**Escherichia coli Outer membrane porin PhoE (phoE) [P02932]**

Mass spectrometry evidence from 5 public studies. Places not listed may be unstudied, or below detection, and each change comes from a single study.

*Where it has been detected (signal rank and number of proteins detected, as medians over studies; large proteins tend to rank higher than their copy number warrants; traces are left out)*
cultured cells (Escherichia coli with Escherichia virus T7)	#1800 of 2700 (1 study)

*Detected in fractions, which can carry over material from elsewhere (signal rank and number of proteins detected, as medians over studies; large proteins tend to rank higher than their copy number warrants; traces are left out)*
cultured cells, membrane vesicles, gradient fraction 10	#230 of 1100 (1 study)
cultured cells, membrane vesicles	#290 of 1500 (1 study)
cultured cells, membrane vesicles, gradient fraction 8	#390 of 2000 (1 study)
cultured cells, membrane vesicles, gradient fraction 11	#500 of 1900 (1 study)
cultured cells, membrane vesicles, gradient fraction 7	#550 of 2000 (1 study)

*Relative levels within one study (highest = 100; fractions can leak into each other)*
fractions of cultured cells: membrane vesicles 100, membrane vesicles, gradient fraction 8 93, membrane vesicles, gradient fraction 10 89, membrane vesicles, gradient fraction 11 66, down to membrane vesicles, gradient fraction 2 8

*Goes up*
Escherichia coli K-12 MG1655 cells grown in Gutnick minimal medium and nitrogen-starved for 24 h; hfq deletion vs wild type: 1.4-fold (n=3)
engineered formatotrophic Escherichia coli K4 strains; evolved K4Me1 vs K4e parental strain: 3.6-fold (n=3)
engineered formatotrophic Escherichia coli K4 strains; evolved K4Me2 vs K4e parental strain: 3.8-fold (n=3)

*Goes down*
Escherichia coli K-12 MG1655 cells grown in Gutnick minimal medium and nitrogen-starved for 24 h; sdsR deletion vs wild type: 1.4-fold (n=3)

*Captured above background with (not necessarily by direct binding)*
anti-FLAG pull-downs from Escherichia coli K12 lysate with TEV elution; RpoB-SPA pull-down vs untagged K12 mock pull-down: 12-fold (n=3, technical repeats)